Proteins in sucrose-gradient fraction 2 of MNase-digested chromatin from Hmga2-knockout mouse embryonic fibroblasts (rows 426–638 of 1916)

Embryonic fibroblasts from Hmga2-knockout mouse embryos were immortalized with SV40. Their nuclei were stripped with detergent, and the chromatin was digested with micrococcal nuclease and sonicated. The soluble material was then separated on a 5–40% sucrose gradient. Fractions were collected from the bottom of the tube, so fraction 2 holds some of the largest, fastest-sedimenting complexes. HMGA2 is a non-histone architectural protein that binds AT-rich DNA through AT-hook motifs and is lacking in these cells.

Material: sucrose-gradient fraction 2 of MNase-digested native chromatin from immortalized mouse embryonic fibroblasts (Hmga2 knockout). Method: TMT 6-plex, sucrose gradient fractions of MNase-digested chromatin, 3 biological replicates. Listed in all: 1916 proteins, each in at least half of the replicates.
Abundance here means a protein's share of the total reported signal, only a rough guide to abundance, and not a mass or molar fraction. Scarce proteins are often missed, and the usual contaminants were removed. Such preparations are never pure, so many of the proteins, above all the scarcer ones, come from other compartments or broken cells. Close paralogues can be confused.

Gene	Protein name	Share (%)	Annotated in
Rpl35	Large ribosomal subunit protein uL29	0.05	cytoplasm
Arglu1	Arginine and glutamate-rich protein 1	0.05	nucleus and chromosome
Rpl7	Large ribosomal subunit protein uL30	0.05	cytoplasm
Lrrc59	Leucine-rich repeat-containing protein 59	0.05	microsome membrane and endoplasmic reticulum
Cdca5	Sororin	0.05	nucleus and chromosome
Rps25	Small ribosomal subunit protein eS25	0.05	cytoplasm
Psmd11	26S proteasome non-ATPase regulatory subunit 11	0.05	
Rpl34	Large ribosomal subunit protein eL34	0.05	cytoplasm and cytosol
Myo18a	Unconventional myosin-XVIIIa	0.049	Golgi and cytoplasm
Hsp90ab1	Heat shock protein HSP 90-beta	0.049	cytoplasm and melanosome
Gar1	H/ACA ribonucleoprotein complex subunit 1	0.049	nucleus and nucleolus
Bcas2	Pre-mRNA-splicing factor SPF27	0.049	nucleus and nucleolus
Zfhx4	Zinc finger homeobox protein 4	0.048	nucleus
Ap2m1	AP-2 complex subunit mu	0.048	cell membrane and membrane
Ezh2	Histone-lysine N-methyltransferase EZH2	0.048	nucleus and chromosome
Hadha	Trifunctional enzyme subunit alpha, mitochondrial	0.048	mitochondrion
Ybx1	Y-box-binding protein 1	0.048	cytoplasm and nucleus
Polr1b	DNA-directed RNA polymerase I subunit RPA2	0.048	nucleus and nucleolus
H1-4	Histone H1.4	0.048	nucleus and chromosome
Prpf38b	Pre-mRNA-splicing factor 38B	0.048	nucleus
Wiz	Widely-interspaced zinc finger motifs	0.048	
Atp5pd	ATP synthase peripheral stalk subunit d, mitochondrial	0.048	mitochondrion
Khsrp	Far upstream element-binding protein 2	0.047	nucleus and cytoplasm
Etf1	Eukaryotic peptide chain release factor subunit 1	0.047	cytoplasm
Rad50	DNA repair protein RAD50	0.047	nucleus and chromosome
Snrpc	U1 small nuclear ribonucleoprotein C	0.047	nucleus
Brms1l	Breast cancer metastasis-suppressor 1-like protein	0.047	nucleus
Srsf10	Serine/arginine-rich splicing factor 10	0.047	nucleus
Atp5f1c	ATP synthase F(1) complex subunit gamma, mitochondrial	0.047	mitochondrion
Abce1	ATP-binding cassette sub-family E member 1	0.046	cytoplasm and mitochondrion
Znf207	BUB3-interacting and GLEBS motif-containing protein ZNF207	0.046	nucleus and chromosome
Cdc16	Cell division cycle protein 16 homolog	0.046	
Myef2	Myelin expression factor 2	0.046	nucleus
Cyfip1	Cytoplasmic FMR1-interacting protein 1	0.046	cytoplasm and perinuclear region
Hsd17b4	Peroxisomal multifunctional enzyme type 2	0.046	peroxisome
Vrk1	Serine/threonine-protein kinase VRK1	0.046	nucleus and cytoplasm
Rpl12	Large ribosomal subunit protein uL11	0.046	cytoplasm
Dlst	Dihydrolipoyllysine-residue succinyltransferase component of 2-oxoglutarate dehydrogenase complex, mitochondrial	0.045	mitochondrion and nucleus
Septin11	Septin-11	0.045	cytoplasm and cytoskeleton
Pdia3	Protein disulfide-isomerase A3	0.045	endoplasmic reticulum and melanosome
Fubp1	Far upstream element-binding protein 1	0.045	nucleus
Arhgap10	Rho GTPase-activating protein 10	0.045	cytoplasm and perinuclear region
Eif4a1/Eif4a2	Eukaryotic initiation factor 4A-I	0.045	cytoplasm and perinuclear region
Rpl21	Large ribosomal subunit protein eL21	0.045	cytoplasm and cytosol
Ran	GTP-binding nuclear protein Ran	0.045	nucleus and cytoplasm
Cbx5	Chromobox protein homolog 5	0.045	nucleus and chromosome
Septin7	Septin	0.045	
Safb2	Scaffold attachment factor B2	0.045	cytoplasm and nucleus
Aqr	RNA helicase aquarius	0.045	nucleus and nucleoplasm
Serbp1	SERPINE1 mRNA-binding protein 1	0.044	cytoplasm and nucleus
Myl6	Myosin light polypeptide 6	0.044	
Plod1	Procollagen-lysine,2-oxoglutarate 5-dioxygenase 1	0.044	rough endoplasmic reticulum membrane
Rpp30	Ribonuclease P protein subunit p30	0.044	nucleus and nucleolus
Tm9sf3	Transmembrane 9 superfamily member 3	0.044	membrane
Rcc1	Regulator of chromosome condensation	0.044	nucleus and chromosome
Rpl13	Large ribosomal subunit protein eL13	0.044	cytoplasm
Psmd3	26S proteasome non-ATPase regulatory subunit 3	0.044	
Prp4k	Serine/threonine-protein kinase PRP4 homolog	0.044	nucleus and chromosome
Ewsr1	RNA-binding protein EWS	0.044	nucleus and cytoplasm
Rab7a	Ras-related protein Rab-7a	0.044	cytoplasmic vesicle and phagosome membrane
Gtf3c4	General transcription factor 3C polypeptide 4	0.044	nucleus
Tmed10	Transmembrane emp24 domain-containing protein 10	0.043	endoplasmic reticulum and Golgi
Rps17	Small ribosomal subunit protein eS17	0.043	cytoplasm and nucleus
Por	NADPH--cytochrome P450 reductase	0.043	endoplasmic reticulum
Rrbp1	Ribosome-binding protein 1	0.043	endoplasmic reticulum
Psmc1	26S proteasome regulatory subunit 4	0.043	cytoplasm and nucleus
Aldoa	Fructose-bisphosphate aldolase A	0.043	cytoplasm and myofibril
Cfl1	Cofilin-1	0.043	nucleus and cytoplasm
Rbm7	RNA-binding protein 7	0.043	nucleus and nucleoplasm
Ilk	Scaffold protein ILK	0.043	cell junction and focal adhesion
Pcbp1	Poly(rC)-binding protein 1	0.043	nucleus and cytoplasm
U2af1	Splicing factor U2AF 35 kDa subunit	0.043	nucleus
H2az2/H2az1	Histone H2A.V	0.043	nucleus and chromosome
Tra2a	Transformer-2 protein homolog alpha	0.043	nucleus
Rpl8	Large ribosomal subunit protein uL2	0.042	cytoplasm
Nfrkb	Nuclear factor related to kappa-B-binding protein	0.042	nucleus
Cstf1	Cleavage stimulation factor subunit 1	0.042	nucleus
Elavl1	ELAV-like protein 1	0.041	cytoplasm and nucleus
Arhgef7	Rho guanine nucleotide exchange factor 7	0.041	cell junction and focal adhesion
Snu13	NHP2-like protein 1	0.041	nucleus and nucleolus
Rrs1	Ribosome biogenesis regulatory protein homolog	0.041	nucleus and nucleolus
Bsg	Basigin	0.041	cell membrane and photoreceptor inner segment
Ino80	Chromatin-remodeling ATPase INO80	0.041	cytoplasm and nucleus
Wtap	Pre-mRNA-splicing regulator WTAP	0.041	nucleus and nucleoplasm
Rbm22	Pre-mRNA-splicing factor RBM22	0.041	nucleus and cytoplasm
Arid4a	AT-rich interactive domain-containing protein 4A	0.041	nucleus
Srsf1	Serine/arginine-rich splicing factor 1	0.041	cytoplasm and nucleus
H1-0	Histone H1.0	0.04	nucleus and chromosome
Tubb5/Tubb2b/Tubb2a	Tubulin beta-5 chain	0.04	cytoplasm and cytoskeleton
Sap130	Histone deacetylase complex subunit SAP130	0.04	nucleus
Rpl38	Large ribosomal subunit protein eL38	0.04	cytoplasm
Dis3	Exosome complex exonuclease RRP44	0.04	cytoplasm and nucleus
Rpl27a	Large ribosomal subunit protein uL15	0.04	cytoplasm
Hnrnpdl	Heterogeneous nuclear ribonucleoprotein D-like	0.039	
Cmss1	Protein CMSS1	0.039	
Hsd17b12	Very-long-chain 3-oxoacyl-CoA reductase	0.039	endoplasmic reticulum
Ash2l	Set1/Ash2 histone methyltransferase complex subunit ASH2	0.039	nucleus
Nckap1	Nck-associated protein 1	0.038	cell membrane and cell projection
G3bp1	Ras GTPase-activating protein-binding protein 1	0.038	cytoplasm and cytosol
Ddx42	ATP-dependent RNA helicase DDX42	0.038	cytoplasm and nucleus
Nsf	Vesicle-fusing ATPase	0.038	cytoplasm
Krr1	KRR1 small subunit processome component homolog	0.038	nucleus and nucleolus
Suds3	Sin3 histone deacetylase corepressor complex component SDS3	0.038	nucleus
Hnrnpf	Heterogeneous nuclear ribonucleoprotein F	0.038	nucleus and nucleoplasm
Lman1	Protein ERGIC-53	0.038	endoplasmic reticulum and Golgi
Ddb1	DNA damage-binding protein 1	0.038	cytoplasm and nucleus
Gtf2i	General transcription factor II-I	0.038	cytoplasm and nucleus
Tpr	Nucleoprotein TPR	0.038	
Rpf2	Ribosome production factor 2 homolog	0.038	nucleus and nucleolus
Arid2	AT-rich interactive domain-containing protein 2	0.037	nucleus
Exosc8	Exosome complex component RRP43	0.037	cytoplasm and nucleus
Wdr43	WD repeat-containing protein 43	0.037	nucleus and nucleolus
Cav1	Caveolin-1	0.037	Golgi and cell membrane
Igf2r	Cation-independent mannose-6-phosphate receptor	0.037	Golgi and endosome membrane
Pbrm1	Protein polybromo-1	0.037	nucleus
Aimp2	Aminoacyl tRNA synthase complex-interacting multifunctional protein 2	0.037	cytoplasm and cytosol
Sltm	SAFB-like transcription modulator	0.037	nucleus
Anapc4	Anaphase-promoting complex subunit 4	0.037	nucleus
Actr3	Actin-related protein 3	0.036	cytoplasm and cytoskeleton
Cd44	CD44 antigen	0.036	cell membrane and cell projection
Psmc4	26S proteasome regulatory subunit 6B	0.036	cytoplasm and nucleus
Rsu1	Ras suppressor protein 1	0.036	
Ppia	Peptidyl-prolyl cis-trans isomerase A	0.036	cytoplasm and secreted
Pcolce	Procollagen C-endopeptidase enhancer 1	0.036	secreted
Gpatch8	G patch domain-containing protein 8	0.036	
Pacsin2	Protein kinase C and casein kinase substrate in neurons protein 2	0.035	cytoplasm and cytoskeleton
Glg1	Golgi apparatus protein 1	0.035	cell membrane and Golgi
Rpl18	Large ribosomal subunit protein eL18	0.035	cytoplasm and cytosol
Rps27l	Small ribosomal subunit protein eS27-like	0.035	
Mre11	Double-strand break repair protein MRE11	0.035	nucleus and chromosome
Kif20a	Kinesin-like protein KIF20A	0.035	Golgi and cytoplasm
Rpl28	Large ribosomal subunit protein eL28	0.035	cytoplasm
Rps23	Small ribosomal subunit protein uS12	0.035	cytoplasm and cytosol
Tpx2	Targeting protein for Xklp2	0.035	nucleus and cytoplasm
Rps28	Small ribosomal subunit protein eS28	0.035	cytoplasm and cytosol
Acot9	Acyl-coenzyme A thioesterase 9, mitochondrial	0.035	mitochondrion
Ints1	Integrator complex subunit 1	0.034	nucleus
Erh	Enhancer of rudimentary homolog	0.034	nucleus
Ppan	Suppressor of SWI4 1 homolog	0.034	nucleus and nucleolus
RTRAF	RNA transcription, translation and transport factor protein	0.034	nucleus and cytoplasm
Srrt	Serrate RNA effector molecule homolog	0.034	nucleus and nucleoplasm
Fen1	Flap endonuclease 1	0.034	nucleus and nucleolus
Farsa	Phenylalanine--tRNA ligase alpha subunit	0.033	cytoplasm
Fau	Small ribosomal subunit protein eS30	0.033	
Rpp40	Ribonuclease P protein subunit p40	0.033	nucleus and nucleolus
Ogdh	2-oxoglutarate dehydrogenase complex component E1	0.033	mitochondrion and nucleus
Heatr1	HEAT repeat-containing protein 1	0.033	
Exosc3	Exosome complex component RRP40	0.033	cytoplasm and nucleus
Rpl32	Large ribosomal subunit protein eL32	0.033	cytoplasm
Ranbp2	E3 SUMO-protein ligase RanBP2	0.033	nucleus and nuclear pore complex
Rpl22	Large ribosomal subunit protein eL22	0.033	cytoplasm
Nsmce4a	Non-structural maintenance of chromosomes element 4	0.033	
Tcea1	Transcription elongation factor A protein 1	0.033	nucleus
Cycs	Cytochrome c, somatic	0.033	mitochondrion
Myh10	Myosin-10	0.033	cell projection and lamellipodium
Polr2g	DNA-directed RNA polymerase II subunit RPB7	0.033	nucleus
Exosc2	Exosome complex component RRP4	0.032	cytoplasm and nucleus
Virma	Protein virilizer homolog	0.032	nucleus and nucleoplasm
Lims1	LIM and senescent cell antigen-like-containing domain protein 1	0.032	cell junction and focal adhesion
Luc7l2	Putative RNA-binding protein Luc7-like 2	0.032	nucleus and nucleoplasm
Rps12	Small ribosomal subunit protein eS12	0.032	nucleus and nucleolus
Champ1	Chromosome alignment-maintaining phosphoprotein 1	0.032	nucleus and chromosome
Ctr9	RNA polymerase-associated protein CTR9 homolog	0.032	nucleus
Rpl15	Large ribosomal subunit protein eL15	0.032	cytoplasm
Cdk1	Cyclin-dependent kinase 1	0.032	nucleus and cytoplasm
Kdm1a	Lysine-specific histone demethylase 1A	0.032	nucleus and chromosome
Cpsf6	Cleavage and polyadenylation specificity factor subunit 6	0.032	nucleus and nucleoplasm
Srsf9	Serine/arginine-rich splicing factor 9	0.031	nucleus
Rcor1	REST corepressor 1	0.031	nucleus
Ss18	Protein SSXT	0.031	nucleus
Numa1	Nuclear mitotic apparatus protein 1	0.031	nucleus and nucleoplasm
Zbtb2	Zinc finger and BTB domain containing 2	0.031	
Trps1	Zinc finger transcription factor Trps1	0.031	nucleus
Exosc6	Exosome complex component MTR3	0.031	cytoplasm and nucleus
Col5a2	Collagen alpha-2(V) chain	0.031	secreted and extracellular space
Dctn4	Dynactin subunit 4	0.031	cytoplasm and cytoskeleton
Uchl5	Ubiquitin carboxyl-terminal hydrolase isozyme L5	0.031	cytoplasm and nucleus
Tomm70	Mitochondrial import receptor subunit TOM70	0.031	mitochondrion
Polr3e	DNA-directed RNA polymerase III subunit RPC5	0.031	nucleus
Rdx	Radixin	0.031	cell membrane and cytoplasm
Eif5b	Eukaryotic translation initiation factor 5B	0.031	cytoplasm
Hmgb1	High mobility group protein B1	0.031	nucleus and cytoplasm
Uhrf1	E3 ubiquitin-protein ligase UHRF1	0.03	nucleus
Gtf3c5	General transcription factor 3C polypeptide 5	0.03	nucleus
Taf15	TAF15 RNA polymerase II, TATA box binding protein (TBP)-associated factor	0.03	
Far1	Fatty acyl-CoA reductase 1	0.03	peroxisome
Eif4g1	Eukaryotic translation initiation factor 4 gamma 1	0.03	cytoplasm and nucleus
Htatsf1	17S U2 SnRNP complex component HTATSF1	0.03	nucleus and chromosome
Anln	Anillin	0.03	nucleus and cytoplasm
Psmd14	26S proteasome non-ATPase regulatory subunit 14	0.03	
Cd63	CD63 antigen	0.03	cell membrane and lysosome
Fbln2	Fibulin-2	0.029	secreted and extracellular space
Srsf11	Serine and arginine-rich splicing factor 11	0.029	
Tmed2	Transmembrane emp24 domain-containing protein 2	0.029	cytoplasmic vesicle membrane and cytoplasmic vesicle
Bud31	Protein BUD31 homolog	0.029	nucleus
Ppp2r1a	Serine/threonine-protein phosphatase 2A 65 kDa regulatory subunit A alpha isoform	0.029	cytoplasm and nucleus
Esf1	ESF1 homolog	0.029	nucleus and nucleolus
Dnaja1	DnaJ homolog subfamily A member 1	0.029	membrane and cytoplasm
Taf6	Transcription initiation factor TFIID subunit 6	0.029	nucleus
Psmc6	26S proteasome regulatory subunit 10B	0.029	cytoplasm and nucleus
Wbp11	WW domain-binding protein 11	0.029	nucleus and cytoplasm
Banf1	Barrier-to-autointegration factor	0.029	nucleus and chromosome
Paf1	RNA polymerase II-associated factor 1 homolog	0.029	nucleus
Pcbp2	Poly(rC)-binding protein 2	0.029	nucleus and cytoplasm
Prpf6	Pre-mRNA-processing factor 6	0.029	nucleus and nucleoplasm
Capza1	F-actin-capping protein subunit alpha-1	0.029	cytoplasm and cytoskeleton
Skp1	S-phase kinase-associated protein 1	0.029	
Kpnb1	Importin subunit beta-1	0.028	cytoplasm and nucleus
Tagln2	Transgelin-2	0.028	
Arid4b	AT-rich interactive domain-containing protein 4B	0.028	nucleus
Idh3b	Isocitrate dehydrogenase	0.028	
Rpl36a	Large ribosomal subunit protein eL42	0.028	cytoplasm
Bcl7b	B-cell CLL/lymphoma 7 protein family member B	0.028	